## Bacillus subtilis Ribosomal RNA small subunit methyltransferase A (rsmA)

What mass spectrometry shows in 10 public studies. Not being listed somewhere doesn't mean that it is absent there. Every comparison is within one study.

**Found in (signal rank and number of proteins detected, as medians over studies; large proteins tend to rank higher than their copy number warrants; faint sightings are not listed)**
- spores	no. 530 of 1500 (2 studies, 450 to 600)
- cultured cells	no. 570 of 1700 (6 studies, 480 to 940)
- pellicle biofilm	no. 1100 of 2500 (1 study)

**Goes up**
- subtilin-induced IsaA production (2 h) vs non-induced, in cytosolic fraction of Bacillus subtilis 168 carrying pRAG3::isaA grown in LB medium: quantified only in IsaA induced (n=3)

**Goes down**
- 3% ethanol (60 min) vs untreated, in Bacillus subtilis PY79 wild-type cells: 1.8x (n=3)
- 3% ethanol (60 min) vs untreated, in stressosome deletion strain, in Bacillus subtilis PY79 cells with clean deletion of rsbRA-rsbS and all other stressosome components: 1.8x (n=3)
- 3% ethanol (60 min) vs untreated, in rsbRA/rsbS stop-codon strain, in Bacillus subtilis PY79 cells with stop codons in rsbRA and rsbS and deletion of other stressosome components: 1.8x (n=3)
- transition phase vs late exponential phase, wild type, in Bacillus subtilis 168 cells grown in LB: 1.9x (n=4)
- transition phase vs late exponential phase, ymcA deletion, in Bacillus subtilis 168 cells grown in LB: 1.5x (n=4)
- 20 h vs 8 h of biofilm growth, in pellicle biofilm of Bacillus subtilis NCIB 3610: 3.2x (n=3)
- 32 h vs 8 h of biofilm growth, in pellicle biofilm of Bacillus subtilis NCIB 3610: 3.6x (n=3)